# AKR4C11 (Aldo-keto reductase family 4 member C11), Arabidopsis thaliana

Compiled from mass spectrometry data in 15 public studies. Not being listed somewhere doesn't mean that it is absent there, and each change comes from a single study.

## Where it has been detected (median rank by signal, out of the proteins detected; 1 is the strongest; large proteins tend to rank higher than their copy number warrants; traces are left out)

* cell suspension culture | #1500 of 4800 (1 study)
* whole plant | #2600 of 7700 (2 studies, 2500 to 2700)
* cultured cells | #1800 of 3500 (1 study)
* root | #2900 of 6200 (4 studies, 2500 to 3700)
* seedling | #3000 of 5800 (5 studies, 930 to 3900)
* seed | #4400 of 7800 (1 study)

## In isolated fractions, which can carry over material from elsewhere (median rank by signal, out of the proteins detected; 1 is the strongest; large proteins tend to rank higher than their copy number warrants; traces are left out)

* cell suspension culture, soluble fraction | #630 of 6000 (1 study)

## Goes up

* 150 mM NaCl for 2 days vs untreated, in Col-0 — seedlings of Arabidopsis thaliana Col-0 — 3.3x (n=3)
* nitrogen starvation vs control with nitrogen — Arabidopsis thaliana Col-0 plants — 1.5x (n=4)
* nitrogen starvation vs control with nitrogen, in atg5 knockout — Arabidopsis thaliana plants — 1.7x (n=4)
* nitrogen starvation vs control with nitrogen, in atg7 knockout — Arabidopsis thaliana plants — 1.6x (n=4)
* carbon starvation vs control with carbon, in atg8 nine-gene mutant — Arabidopsis thaliana plants — 1.7x (n=4)

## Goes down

* phosphate vs phosphate-starved — Arabidopsis thaliana suspension cell cultures — 1.5x (n=4)